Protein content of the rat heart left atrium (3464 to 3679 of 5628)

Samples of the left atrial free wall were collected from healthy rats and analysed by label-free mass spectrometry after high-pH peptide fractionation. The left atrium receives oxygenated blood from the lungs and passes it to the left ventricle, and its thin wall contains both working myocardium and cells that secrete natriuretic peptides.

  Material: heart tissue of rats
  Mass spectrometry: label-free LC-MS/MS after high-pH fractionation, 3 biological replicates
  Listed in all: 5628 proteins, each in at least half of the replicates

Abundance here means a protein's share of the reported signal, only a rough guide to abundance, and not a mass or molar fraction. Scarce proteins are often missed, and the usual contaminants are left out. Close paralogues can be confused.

symbol	name	abundance (ppm)	found_in
Mtmr2	myotubularin related protein 2	10	3/3
Ndufa1	NADH dehydrogenase (ubiquinone) 1 alpha subcomplex, 1	10	3/3
Syn1	Synapsin-1	10	3/3
Ablim1	actin-binding LIM protein 1	10	3/3
Dusp27	dual specificity phosphatase 27 (putative)	10	3/3
Deptor	DEP domain containing MTOR-interacting protein	10	3/3
Rheb	GTP-binding protein Rheb	10	3/3
Rbm26	RNA binding motif protein 26	10	3/3
Irf2bpl	interferon regulatory factor 2 binding protein-like	10	3/3
H6pd	hexose-6-phosphate dehydrogenase (glucose 1-dehydrogenase)	10	3/3
Cdc42ep1	Cdc42 effector protein 1	10	3/3
Hspa14	Heat shock 70 kDa protein 14	10	3/3
Cdk5rap1	CDK5 regulatory subunit associated protein 1	10	3/3
Smyd5	SMYD family member 5	10	3/3
Fyb1	FYN-binding protein 1	10	3/3
Xirp2	xin actin-binding repeat containing 2	10	3/3
Larp4	La ribonucleoprotein domain family, member 4	10	3/3
Rab27b	RAB27B, member RAS oncogene family	10	3/3
Bysl	bystin-like	10	2/3
Sumo1	small ubiquitin-like modifier 1	10	3/3
Erh	enhancer of rudimentary homolog (Drosophila)	10	3/3
Agps	alkylglycerone phosphate synthase	10	3/3
Recql	ATP-dependent DNA helicase Q1	10	3/3
Ttc17	Tetratricopeptide repeat protein 17	10	3/3
Antxr2	anthrax toxin receptor 2	10	3/3
Armc8	armadillo repeat containing 8	10	3/3
Fdx1	ferredoxin 1	10	3/3
Zer1	zyg-11 related, cell cycle regulator	10	3/3
Hebp1	heme binding protein 1	10	3/3
ENSRNOG00000049795	Uncharacterized protein	10	3/3
Tmtc3	transmembrane and tetratricopeptide repeat containing 3	10	3/3
Tomm40l	Mitochondrial import receptor subunit TOM40B	10	3/3
Bcap29	B-cell receptor-associated protein 29	10	3/3
Uros	uroporphyrinogen III synthase	10	3/3
Tbk1	TANK-binding kinase 1	10	3/3
Ankrd17	ankyrin repeat domain 17	10	3/3
Calcoco1	Calcium-binding and coiled-coil domain-containing protein 1	10	3/3
Psme3	proteasome (prosome, macropain) activator subunit 3 (Psme3), mRNA	10	3/3
Scai	suppressor of cancer cell invasion	10	3/3
Stxbp6	syntaxin binding protein 6 (amisyn)	10	3/3
Slc5a7	solute carrier family 5 (sodium/choline cotransporter), member 7	10	2/3
Chkb	Choline/ethanolamine kinase	10	3/3
Pisd	phosphatidylserine decarboxylase	10	3/3
Afg3l1	AFG3(ATPase family gene 3)-like 1 (S. cerevisiae)	10	3/3
Cnpy3	canopy FGF signaling regulator 3	10	3/3
Dcaf7	DDB1 and CUL4 associated factor 7	10	3/3
Ptp4a2	Protein tyrosine phosphatase type IVA 2	10	3/3
Tubb6	tubulin, beta 6 class V	10	3/3
Wdr11	WD repeat domain 11	10	3/3
Dnm1	dynamin 1	10	3/3
Flot1	flotillin 1	10	3/3
Gm2a	GM2 ganglioside activator	10	3/3
Mrpl23	mitochondrial ribosomal protein L23	10	3/3
Ppm1e	Protein phosphatase 1E	10	3/3
Adissp	Adipose-secreted signaling protein	10	3/3
Inpp5j	inositol polyphosphate-5-phosphatase J	10	3/3
Adcy5	adenylate cyclase 5	10	3/3
Pklr	Pyruvate kinase PKLR	9.9	3/3
Dyrk1a	Dual specificity tyrosine-phosphorylation-regulated kinase 1A	9.9	3/3
Pycr2	pyrroline-5-carboxylate reductase family, member 2	9.9	3/3
Lbh	limb bud and heart development	9.9	3/3
Habp4	Intracellular hyaluronan-binding protein 4	9.9	3/3
Gns	glucosamine (N-acetyl)-6-sulfatase	9.9	3/3
Pgghg	ATH1, acid trehalase-like 1 (yeast)	9.9	3/3
Zng1	Zinc-regulated GTPase metalloprotein activator 1	9.9	3/3
Prrc2b	proline-rich coiled-coil 2B	9.9	2/3
Aebp1	Adipocyte enhancer-binding protein 1	9.9	3/3
Vps18	vacuolar protein sorting 18 homolog (S. cerevisiae)	9.9	3/3
Nck1	NCK adaptor protein 1	9.9	3/3
Ptpn1	Tyrosine-protein phosphatase non-receptor type 1	9.9	3/3
Abcd1	ATP-binding cassette, subfamily D (ALD), member 1	9.9	3/3
Inpp4b	Type II inositol 3,4-bisphosphate 4-phosphatase	9.9	3/3
Ttgn1	Trans-Golgi network integral membrane protein TGN38	9.8	3/3
Dnph1	5-hydroxymethyl-dUMP N-hydrolase	9.8	3/3
Bub3	Uncharacterized protein	9.8	3/3
Vps51	vacuolar protein sorting 51 homolog (S. cerevisiae)	9.8	3/3
Anapc7	anaphase promoting complex subunit 7	9.8	3/3
Stambp	STAM-binding protein	9.8	3/3
C1s	complement component 1, s subcomponent	9.8	3/3
Hmgb3	high mobility group box 3	9.8	3/3
Txlna	taxilin alpha	9.8	3/3
Nudt12	nudix (nucleoside diphosphate linked moiety X)-type motif 12	9.8	3/3
Pds5a	PDS5, regulator of cohesion maintenance, homolog A (S. cerevisiae)	9.8	3/3
Llgl2	lethal giant larvae homolog 2 (Drosophila)	9.8	3/3
Wnk2	WNK lysine deficient protein kinase 2	9.8	3/3
Sugp2	SURP and G patch domain containing 2	9.8	3/3
Stau2	Double-stranded RNA-binding protein Staufen homolog 2	9.7	3/3
Tubgcp6	tubulin, gamma complex associated protein 6	9.7	3/3
Mrpl55	mitochondrial ribosomal protein L55	9.7	3/3
Ubap2	ubiquitin-associated protein 2	9.7	3/3
Gipc1	PDZ domain-containing protein GIPC1	9.7	3/3
Scyl1	N-terminal kinase-like protein	9.7	3/3
Mgp	matrix Gla protein	9.7	3/3
Lrrc14b	leucine rich repeat containing 14B	9.7	3/3
Polr2e	polymerase (RNA) II (DNA directed) polypeptide E	9.6	3/3
Hexa	hexosaminidase A	9.6	3/3
Cgnl1	cingulin-like 1	9.6	3/3
Reep6	Receptor expression-enhancing protein 6	9.6	3/3
Slc25a25	solute carrier family 25 (mitochondrial carrier, phosphate carrier), member 25	9.6	3/3
Mul1	mitochondrial E3 ubiquitin protein ligase 1	9.6	3/3
Lrrc40	leucine rich repeat containing 40	9.6	3/3
Rbfox2	RNA binding protein fox-1 homolog 2	9.6	3/3
Epn2	epsin 2	9.6	3/3
Hscb	HscB mitochondrial iron-sulfur cluster co-chaperone	9.5	3/3
Pard3b	par-3 family cell polarity regulator beta	9.5	3/3
Cul4b	cullin 4B	9.5	3/3
Gatad2b	GATA zinc finger domain containing 2B	9.5	3/3
Gga3	golgi associated, gamma adaptin ear containing, ARF binding protein 3	9.5	3/3
Plxna4	plexin A4, A	9.5	3/3
Nubpl	nucleotide binding protein-like	9.5	3/3
Kcmf1	potassium channel modulatory factor 1	9.5	3/3
Rptor	regulatory associated protein of MTOR, complex 1	9.5	3/3
Top2a	topoisomerase (DNA) II alpha	9.5	3/3
Oma1	OMA1 zinc metallopeptidase	9.4	3/3
Gap43	Neuromodulin	9.4	3/3
Nsun2	NOP2/Sun RNA methyltransferase family, member 2	9.4	3/3
Dtd1	D-tyrosyl-tRNA deacylase 1	9.4	3/3
Parp14	poly (ADP-ribose) polymerase family, member 14	9.4	3/3
Mrpl43	mitochondrial ribosomal protein L43	9.4	3/3
Akt1s1	AKT1 substrate 1 (proline-rich)	9.4	3/3
Entpd2	ectonucleoside triphosphate diphosphohydrolase 2	9.4	3/3
Rnase4	Ribonuclease 4	9.4	3/3
Tcf4	transcription factor 4	9.4	2/3
RGD1566265	similar to RIKEN cDNA 2610002M06	9.4	3/3
Gabarapl2	Gamma-aminobutyric acid receptor-associated protein-like 2	9.4	3/3
Pik3r1	phosphoinositide-3-kinase, regulatory subunit 1 (alpha)	9.4	3/3
Ace	Angiotensin-converting enzyme	9.4	3/3
Ilkap	integrin-linked kinase-associated serine/threonine phosphatase	9.4	3/3
Galns	N-acetylgalactosamine-6-sulfatase	9.4	3/3
Serhl2	serine hydrolase-like 2	9.4	3/3
Khdrbs3	KH domain containing, RNA binding, signal transduction associated 3	9.4	3/3
Emc4	ER membrane protein complex subunit 4	9.4	3/3
Tbc1d5	TBC1 domain family, member 5	9.4	3/3
Poldip3	polymerase (DNA-directed), delta interacting protein 3	9.3	3/3
Vamp7	Vesicle-associated membrane protein 7	9.3	3/3
Pex1	peroxisomal biogenesis factor 1	9.3	3/3
RGD1309258	vacuolar protein sorting-associated protein 37C-like	9.3	3/3
Arvcf	armadillo repeat gene deleted in velo-cardio-facial syndrome	9.3	3/3
Cox7a1	Uncharacterized protein	9.3	2/3
Wbp11	WW domain-binding protein 11	9.2	3/3
Sos1	Son of sevenless homolog 1 (Drosophila)	9.2	3/3
Galnt1	Polypeptide N-acetylgalactosaminyltransferase 1	9.2	3/3
Sco2	SCO cytochrome oxidase deficient homolog 2 (yeast)	9.2	3/3
Ralgapb	Ral GTPase activating protein, beta subunit (non-catalytic)	9.2	3/3
Dnajb1	DnaJ (Hsp40) homolog, subfamily B, member 1	9.2	3/3
Chmp3	Charged multivesicular body protein 3	9.2	3/3
Adprh	ADP-ribosylhydrolase ARH1	9.2	3/3
Mrpl32	mitochondrial ribosomal protein L32	9.2	3/3
Rps6ka5	ribosomal protein S6 kinase, polypeptide 5	9.1	3/3
Sra1	steroid receptor RNA activator 1	9.1	3/3
Fntb	Protein farnesyltransferase subunit beta	9.1	3/3
Gadd45gip1	Large ribosomal subunit protein mL64	9.1	3/3
Mrps21	mitochondrial ribosomal protein S21	9.1	3/3
Triap1	TP53-regulated inhibitor of apoptosis 1-like	9.1	3/3
Fah	Fumarylacetoacetase	9.1	3/3
Cadps	Ca++-dependent secretion activator	9.1	3/3
Commd7	COMM domain containing 7	9.1	3/3
Pros1	protein S (alpha)	9.1	3/3
Yif1b	Yip1 interacting factor homolog B (S. cerevisiae)	9.1	3/3
Sdf2l1	stromal cell-derived factor 2-like 1	9	3/3
Smarce1	SWI/SNF-related matrix-associated actin-dependent regulator of chromatin subfamily E member 1	9	3/3
Plin2	perilipin 2	9	2/3
Rab22a	RAB22A, member RAS oncogene family	9	3/3
Abhd12	Lysophosphatidylserine lipase ABHD12	9	3/3
Nelfb	negative elongation factor complex member B	9	3/3
Araf	Serine/threonine-protein kinase A-Raf	9	3/3
Stx17	Syntaxin-17	9	3/3
Ptpn21	protein tyrosine phosphatase, non-receptor type 21	9	3/3
Pcid2	PCI domain containing 2	8.9	3/3
Exoc1	exocyst complex component 1	8.9	3/3
Aamp	angio-associated, migratory cell protein	8.9	3/3
Mt-atp6	ATP synthase F(0) complex subunit a	8.9	3/3
Zfp292	zinc finger protein 292	8.9	2/3
Tapt1	transmembrane anterior posterior transformation 1	8.9	3/3
Trmu	Mitochondrial tRNA-specific 2-thiouridylase 1	8.9	3/3
Mrpl42	mitochondrial ribosomal protein L42	8.9	3/3
LOC502894	hypothetical protein LOC502894	8.9	3/3
Stab1	stabilin 1	8.9	3/3
Psmb9	proteasome (prosome, macropain) subunit, beta type, 9	8.9	3/3
Gnal	guanine nucleotide binding protein, alpha stimulating, olfactory type	8.9	3/3
Nde1	nudE neurodevelopment protein 1	8.9	3/3
Cnrip1	CB1 cannabinoid receptor-interacting protein 1	8.9	3/3
Sin3a	SIN3 transcription regulator family member A	8.9	3/3
Tubg1	Tubulin gamma-1 chain	8.8	3/3
Plekhm2	pleckstrin homology domain containing, family M (with RUN domain) member 2	8.8	3/3
Sssca1	Sjogren syndrome/scleroderma autoantigen 1	8.8	3/3
Vps53	vacuolar protein sorting 53 homolog (S. cerevisiae)	8.8	3/3
Sart1	U4/U6.U5 tri-snRNP-associated protein 1	8.8	3/3
Arhgap21	Rho GTPase activating protein 21	8.8	3/3
Cyp20a1	cytochrome P450, family 20, subfamily a, polypeptide 1	8.8	3/3
Srp9	signal recognition particle 9	8.8	3/3
Slc28a2	solute carrier family 28 (concentrative nucleoside transporter), member 2	8.8	3/3
Ncdn	Neurochondrin	8.8	3/3
Lyrm1	LYR motif containing 1	8.8	3/3
Ptpn9	Tyrosine-protein phosphatase non-receptor type 9	8.8	3/3
Clns1a	chloride channel, nucleotide-sensitive, 1A	8.7	3/3
Mbl1	Mannose-binding protein A	8.7	3/3
Arid1a	AT rich interactive domain 1A (SWI-like)	8.7	3/3
Kpna6	karyopherin alpha 6 (importin alpha 7)	8.7	3/3
Dpp9	dipeptidyl peptidase 9	8.7	3/3
Ikbkg	inhibitor of kappa light polypeptide gene enhancer in B-cells, kinase gamma	8.7	3/3
Osbpl9	oxysterol binding protein-like 9	8.7	3/3
Ncoa5	nuclear receptor coactivator 5	8.7	3/3
Saas	proprotein convertase subtilisin/kexin type 1 inhibitor	8.7	3/3
Dennd5a	DENN domain-containing protein 5A	8.7	3/3
Acp2	acid phosphatase 2, lysosomal	8.7	3/3
Aif1l	allograft inflammatory factor 1-like	8.7	3/3
Pddc1	Parkinson disease 7 domain containing 1	8.7	3/3
Rb1cc1	RB1-inducible coiled-coil 1	8.6	3/3
FAM120C	family with sequence similarity 120C	8.6	3/3
Dynlt3	dynein light chain Tctex-type 3	8.6	3/3
Klhl40	kelch-like family member 40	8.6	3/3
Phka2	phosphorylase kinase, alpha 2	8.6	3/3
Eif2b1	eukaryotic translation initiation factor 2B, subunit 1 alpha	8.6	3/3
Tor1aip2	Torsin-1A-interacting protein 2	8.6	3/3
Ptar1	protein prenyltransferase alpha subunit repeat containing 1	8.6	3/3